Mus musculus Nucleotide-binding oligomerization domain-containing protein 2 (Nod2) [Q8K3Z0]

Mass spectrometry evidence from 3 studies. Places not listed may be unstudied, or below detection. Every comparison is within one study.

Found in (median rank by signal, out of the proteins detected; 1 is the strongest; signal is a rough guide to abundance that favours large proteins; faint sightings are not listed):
- RAW264.7 cells (Mus musculus with Streptococcus suis) [no. 1700 of 2800 (1 study)]
- forebrain [no. 3700 of 7600 (1 study)]

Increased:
- CpG vs mock, in MutuDC dendritic cell line from mouse: quantified only in CpG (n=3)